== Slc18a3 Vesicular acetylcholine transporter, Mus musculus ==

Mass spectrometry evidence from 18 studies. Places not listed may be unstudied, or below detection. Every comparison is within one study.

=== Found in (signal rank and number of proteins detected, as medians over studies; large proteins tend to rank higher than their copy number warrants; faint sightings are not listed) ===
  retina; rank 2600 of 6100 (5 studies, 2500 to 2800)
  neural retina; rank 2800 of 6200 (2 studies, 2700 to 2900)
  striatum; rank 4200 of 7200 (2 studies, 3600 to 4700)
  cerebral cortex; rank 4500 of 7900 (2 studies, 4300 to 4700)
  hippocampus; rank 4300 of 7000 (2 studies, 4100 to 4400)
  cortex; rank 4200 of 6700 (1 study)
  colon; rank 5300 of 9400 (2 studies, 4500 to 6100)
  brain; rank 6100 of 9900 (1 study)
  thalamus; rank 5900 of 8800 (1 study)

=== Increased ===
  spared nerve injury vs sham surgery, 7 days after, in sciatic nerve of 12-week-old female mice: 3.9× (n=6)
  spared nerve injury vs sham surgery, 7 days after, in sciatic nerve of 4-week-old female mice: 2.6× (n=6)
  spared nerve injury vs sham surgery, 14 days after, in sciatic nerve of 4-week-old female mice: 2.2× (n=5)
  spared nerve injury vs sham surgery, 7 days after, in sciatic nerve of 12-week-old male mice: 2.3× (n=6); this study has 2 more such comparisons

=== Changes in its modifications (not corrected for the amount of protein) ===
  T72 O-GalNAc glycosylation (O35304): Galnt3 knockout vs wild type, in submandibular gland of six-month-old male mice: 1.4× higher (n=2)